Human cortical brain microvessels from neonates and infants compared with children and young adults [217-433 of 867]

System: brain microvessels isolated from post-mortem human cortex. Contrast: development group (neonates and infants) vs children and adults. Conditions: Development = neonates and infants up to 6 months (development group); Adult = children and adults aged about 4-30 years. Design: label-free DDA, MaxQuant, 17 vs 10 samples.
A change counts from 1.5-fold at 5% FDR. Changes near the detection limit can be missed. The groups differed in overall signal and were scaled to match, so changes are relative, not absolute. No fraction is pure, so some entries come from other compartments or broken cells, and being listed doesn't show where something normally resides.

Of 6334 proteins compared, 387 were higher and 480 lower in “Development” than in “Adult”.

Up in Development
gene	name	fold
MARCKSL1	MARCKS-related protein	3.7-fold
MAU2	MAU2 chromatid cohesion factor homolog	3.7-fold
SMARCA4	SWI/SNF-related matrix-associated actin-dependent regulator of chromatin subfamily A member 4	3.6-fold
CUL7	Cullin-7	3.6-fold
POLR2G	DNA-directed RNA polymerase II subunit RPB7	3.6-fold
LMNB1	Lamin-B1	3.5-fold
SLC7A8	Large neutral amino acids transporter small subunit 2	3.5-fold
DIDO1	Death-inducer obliterator 1	3.5-fold
MRPL9	Large ribosomal subunit protein bL9m	3.5-fold
TRAM2	Translocating chain-associated membrane protein 2	3.5-fold
PRR14L	Protein PRR14L	3.5-fold
DYNLT1	Dynein light chain Tctex-type 1	3.5-fold
GP1BB	Platelet glycoprotein Ib beta chain	3.4-fold
NR2F1	COUP transcription factor 1	3.4-fold
ATP13A3	Polyamine-transporting ATPase 13A3	3.4-fold
TOX4	TOX high mobility group box family member 4	3.4-fold
MEST	Mesoderm-specific transcript homolog protein	3.4-fold
LMAN2L	VIP36-like protein	3.4-fold
LARP4B	La-related protein 4B	3.4-fold
GTF2H4	General transcription factor IIH subunit 4	3.3-fold
COL1A2	Collagen alpha-2(I) chain	3.3-fold
ADGRG1	Adhesion G-protein coupled receptor G1	3.3-fold
L1CAM	Neural cell adhesion molecule L1	3.3-fold
TMEM165	Putative divalent cation/proton antiporter TMEM165	3.3-fold
EIF2AK4	eIF-2-alpha kinase GCN2	3.3-fold
CYBC1	Cytochrome b-245 chaperone 1	3.3-fold
NRXN1	Neurexin-1	3.2-fold
FGD4	FYVE, RhoGEF and PH domain-containing protein 4	3.2-fold
TBX18	T-box transcription factor TBX18	3.2-fold
NCOA5	Nuclear receptor coactivator 5	3.2-fold
SLC16A3	Monocarboxylate transporter 4	3.2-fold
SHPK	Sedoheptulokinase	3.2-fold
ZNF326	DBIRD complex subunit ZNF326	3.2-fold
EIF4ENIF1	Eukaryotic translation initiation factor 4E transporter	3.2-fold
YBX3	Y-box-binding protein 3	3.1-fold
LPCAT1	Lysophosphatidylcholine acyltransferase 1	3.1-fold
PIGQ	Phosphatidylinositol N-acetylglucosaminyltransferase subunit Q	3.1-fold
IGSF21	Immunoglobulin superfamily member 21	3.1-fold
ZNF512B	Zinc finger protein 512B	3.1-fold
TIA1	Cytotoxic granule associated RNA binding protein TIA1	3.1-fold
CIRBP	Cold-inducible RNA-binding protein	3.1-fold
MYO10	Unconventional myosin-X	3.1-fold
BID	BH3-interacting domain death agonist	3-fold
PTPRS	Receptor-type tyrosine-protein phosphatase S	3-fold
PTPN2	Tyrosine-protein phosphatase non-receptor type 2	3-fold
GPAA1	GPI-anchor transamidase component GPAA1	3-fold
PCDHGC3	Protocadherin gamma-C3	2.9-fold
ACAT2	Acetyl-CoA acetyltransferase, cytosolic	2.9-fold
SH2D3C	SH2 domain-containing protein 3C	2.9-fold
DPYSL3	Dihydropyrimidinase-related protein 3	2.9-fold
UBR5	E3 ubiquitin-protein ligase UBR5	2.9-fold
MED4	Mediator of RNA polymerase II transcription subunit 4	2.9-fold
USP34	Ubiquitin carboxyl-terminal hydrolase 34	2.9-fold
APH1A	Gamma-secretase subunit APH-1A	2.9-fold
P4HA2	Prolyl 4-hydroxylase subunit alpha-2	2.9-fold
TEX10	Testis-expressed protein 10	2.9-fold
FZD2	Frizzled-2	2.8-fold
NXF1	Nuclear RNA export factor 1	2.8-fold
MRPL10	Large ribosomal subunit protein uL10m	2.8-fold
MRC2	C-type mannose receptor 2	2.8-fold
SETDB1	Histone-lysine N-methyltransferase SETDB1	2.8-fold
TMED1	Transmembrane emp24 domain-containing protein 1	2.8-fold
ITGA2B	Integrin alpha-IIb	2.8-fold
IGSF1	Immunoglobulin superfamily member 1	2.8-fold
LGALS9	Galectin-9	2.8-fold
VWA2	von Willebrand factor A domain-containing protein 2	2.8-fold
PBDC1	Protein PBDC1	2.8-fold
PLXNC1	Plexin-C1	2.8-fold
NCBP1	Nuclear cap-binding protein subunit 1	2.7-fold
CD93	Complement component C1q receptor	2.7-fold
AASDHPPT	L-aminoadipate-semialdehyde dehydrogenase-phosphopantetheinyl transferase	2.7-fold
DDX21	Nucleolar RNA helicase 2	2.7-fold
BMI1	Polycomb complex protein BMI-1	2.7-fold
ENDOG	Endonuclease G, mitochondrial	2.7-fold
CNTFR	Ciliary neurotrophic factor receptor subunit alpha	2.7-fold
RFT1	Man(5)GlcNAc(2)-PP-dolichol translocation protein RFT1	2.7-fold
PELP1	Proline-, glutamic acid- and leucine-rich protein 1	2.7-fold
GOLGA2	Golgin subfamily A member 2	2.7-fold
APBA1	Amyloid-beta A4 precursor protein-binding family A member 1	2.6-fold
LMBR1	Limb region 1 protein homolog	2.6-fold
PROM1	Prominin-1	2.6-fold
INTS1	Integrator complex subunit 1	2.6-fold
GUCY1A2	Guanylate cyclase soluble subunit alpha-2	2.6-fold
POGZ	Pogo transposable element with ZNF domain	2.6-fold
FGA	Fibrinogen alpha chain	2.6-fold
TNPO3	Transportin-3	2.6-fold
COLGALT1	Procollagen galactosyltransferase 1	2.6-fold
UBASH3B	Ubiquitin-associated and SH3 domain-containing protein B	2.6-fold
ALG6	Dolichyl pyrophosphate Man9GlcNAc2 alpha-1,3-glucosyltransferase	2.5-fold
GPC1	Glypican-1	2.5-fold
EML4	Echinoderm microtubule-associated protein-like 4	2.5-fold
NRP1	Neuropilin-1	2.4-fold
PCYOX1L	Prenylcysteine oxidase 1-like	2.4-fold
ACOX3	Peroxisomal acyl-coenzyme A oxidase 3	2.4-fold
FAAP100	Fanconi anemia core complex-associated protein 100	2.4-fold
CBX1	Chromobox protein homolog 1	2.4-fold
PLOD3	Multifunctional procollagen lysine hydroxylase and glycosyltransferase LH3	2.4-fold
SEC24D	Protein transport protein Sec24D	2.4-fold
CBX3	Chromobox protein homolog 3	2.4-fold
TMEM147	BOS complex subunit TMEM147	2.4-fold
EMC10	ER membrane protein complex subunit 10	2.4-fold
OXA1L	Mitochondrial inner membrane protein OXA1L	2.4-fold
TCF25	Ribosome quality control complex subunit TCF25	2.3-fold
UBAC2	Ubiquitin-associated domain-containing protein 2	2.3-fold
CNIH1	Protein cornichon homolog 1	2.3-fold
CDH11	Cadherin-11	2.3-fold
DDX28	Probable ATP-dependent RNA helicase DDX28	2.3-fold
INTS4	Integrator complex subunit 4	2.3-fold
TBL2	Transducin beta-like protein 2	2.3-fold

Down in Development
gene	name	fold
REM1	GTP-binding protein REM 1	4.2-fold
NCBP3	Nuclear cap-binding protein subunit 3	4.1-fold
CD46	Membrane cofactor protein	4.1-fold
CP	Ceruloplasmin	4.1-fold
CDK18	Cyclin-dependent kinase 18	4-fold
MLST8	Target of rapamycin complex subunit LST8	4-fold
NT5E	5'-nucleotidase	4-fold
KIAA0513	Uncharacterized protein KIAA0513	4-fold
LIN7A	Protein lin-7 homolog A	4-fold
PLCG1	1-phosphatidylinositol 4,5-bisphosphate phosphodiesterase gamma-1	4-fold
FBXO2	F-box only protein 2	4-fold
KCNJ10	ATP-sensitive inward rectifier potassium channel 10	4-fold
MDH1	Malate dehydrogenase, cytoplasmic	4-fold
PROS1	Vitamin K-dependent protein S	3.9-fold
RGS6	Regulator of G-protein signaling 6	3.9-fold
S100B	Protein S100-B	3.9-fold
SYT7	Synaptotagmin-7	3.9-fold
LRRTM4	Leucine-rich repeat transmembrane neuronal protein 4	3.9-fold
ALDH1A1	Aldehyde dehydrogenase 1A1	3.9-fold
SNTA1	Alpha-1-syntrophin	3.8-fold
PDLIM2	PDZ and LIM domain protein 2	3.8-fold
TINAGL1	Tubulointerstitial nephritis antigen-like	3.8-fold
GAS7	Growth arrest-specific protein 7	3.8-fold
STX1B	Syntaxin-1B	3.8-fold
NEFM	Neurofilament medium polypeptide	3.7-fold
INPP4B	Inositol polyphosphate 4-phosphatase type II	3.7-fold
ACSL6	Long-chain-fatty-acid--CoA ligase 6	3.7-fold
RAB3A	Ras-related protein Rab-3A	3.7-fold
LGALS3	Galectin-3	3.7-fold
SERPINB6	Serpin B6	3.7-fold
MRAS	Ras-related protein M-Ras	3.6-fold
GYG1	Glycogenin-1	3.6-fold
NPEPL1	Probable aminopeptidase NPEPL1	3.6-fold
RASGRF2	Ras-specific guanine nucleotide-releasing factor 2	3.6-fold
AIFM3	Apoptosis-inducing factor 3	3.6-fold
DYSF	Dysferlin	3.6-fold
APOC1	Apolipoprotein C-I	3.6-fold
PCP4	Calmodulin regulator protein PCP4	3.5-fold
CD9	CD9 antigen	3.5-fold
ITGB5	Integrin beta-5	3.5-fold
PDE1B	Dual specificity calcium/calmodulin-dependent 3',5'-cyclic nucleotide phosphodiesterase 1B	3.5-fold
ARFGEF3	Brefeldin A-inhibited guanine nucleotide-exchange protein 3	3.5-fold
LHPP	Phospholysine phosphohistidine inorganic pyrophosphate phosphatase	3.5-fold
CYCS	Cytochrome c	3.5-fold
NPNT	Nephronectin	3.5-fold
SYN2	Synapsin-2	3.5-fold
ITGA3	Integrin alpha-3	3.5-fold
EPB41L3	Erythrocyte membrane protein band 4.1 like 3	3.4-fold
DLG2	Disks large homolog 2	3.4-fold
CHUK	Inhibitor of nuclear factor kappa-B kinase subunit alpha	3.4-fold
PGK1	Phosphoglycerate kinase 1	3.4-fold
SEPTIN4	Septin-4	3.4-fold
DEGS2	Sphingolipid delta(4)-desaturase/C4-monooxygenase DES2	3.4-fold
NAXD	ATP-dependent (S)-NAD(P)H-hydrate dehydratase	3.4-fold
C1QA	Complement C1q subcomponent subunit A	3.4-fold
ABCD4	Lysosomal cobalamin transporter ABCD4	3.3-fold
GNG7	Guanine nucleotide-binding protein G(I)/G(S)/G(O) subunit gamma-7	3.3-fold
RALBP1	RalA-binding protein 1	3.3-fold
LIMS2	LIM and senescent cell antigen-like-containing domain protein 2	3.3-fold
MNDA	Myeloid cell nuclear differentiation antigen	3.3-fold
ENO1	Alpha-enolase	3.3-fold
PIP4K2C	Phosphatidylinositol 5-phosphate 4-kinase type-2 gamma	3.3-fold
SLC19A1	Reduced folate transporter	3.3-fold
GIMAP8	GTPase IMAP family member 8	3.3-fold
ITGAM	Integrin alpha-M	3.3-fold
ACADS	Short-chain specific acyl-CoA dehydrogenase, mitochondrial	3.3-fold
PSD3	PH and SEC7 domain-containing protein 3	3.3-fold
RAB27B	Ras-related protein Rab-27B	3.2-fold
SYT15/SYT15B	Synaptotagmin-15	3.2-fold
SV2B	Synaptic vesicle glycoprotein 2B	3.2-fold
BIN1	Myc box-dependent-interacting protein 1	3.2-fold
GRN	Progranulin	3.2-fold
DLG4	Disks large homolog 4	3.2-fold
SLC17A7	Vesicular glutamate transporter 1	3.2-fold
GNB5	Guanine nucleotide-binding protein subunit beta-5	3.2-fold
EGFL7	Epidermal growth factor-like protein 7	3.2-fold
FOLR2	Folate receptor beta	3.2-fold
SELENBP1	Methanethiol oxidase	3.2-fold
C4BPB	C4b-binding protein beta chain	3.2-fold
ASAH1	Acid ceramidase	3.2-fold
FRMD3	FERM domain-containing protein 3	3.2-fold
RAPGEF3	Rap guanine nucleotide exchange factor 3	3.2-fold
AKR1C1	Aldo-keto reductase family 1 member C1	3.1-fold
TXNDC12	Thioredoxin domain-containing protein 12	3.1-fold
SUCLA2	Succinate--CoA ligase [ADP-forming] subunit beta, mitochondrial	3.1-fold
AMPH	Amphiphysin	3.1-fold
CLU	Clusterin	3.1-fold
NDRG2	Protein NDRG2	3.1-fold
MAP2K1	Dual specificity mitogen-activated protein kinase kinase 1	3.1-fold
MAPRE3	Microtubule-associated protein RP/EB family member 3	3-fold
RAB3D	Ras-related protein Rab-3D	3-fold
RAB4A	Ras-related protein Rab-4A	3-fold
RRAGC	Ras-related GTP-binding protein C	3-fold
RRAS	Ras-related protein R-Ras	3-fold
GPX4	Phospholipid hydroperoxide glutathione peroxidase GPX4	3-fold
RAB3C	Ras-related protein Rab-3C	3-fold
AK4	Adenylate kinase 4, mitochondrial	3-fold
NRN1	Neuritin	3-fold
TPP1	Tripeptidyl-peptidase 1	3-fold
CNTNAP1	Contactin-associated protein 1	2.9-fold
CAPG	Macrophage-capping protein	2.9-fold
PACSIN3	Protein kinase C and casein kinase substrate in neurons protein 3	2.9-fold
ELOVL7	Very long chain fatty acid elongase 7	2.9-fold
CEND1	Cell cycle exit and neuronal differentiation protein 1	2.9-fold
HSPA12A	Heat shock 70 kDa protein 12A	2.9-fold
EFR3A	Protein EFR3 homolog A	2.9-fold
SLC35F2	Solute carrier family 35 member F2	2.8-fold
DMXL2	DmX-like protein 2	2.8-fold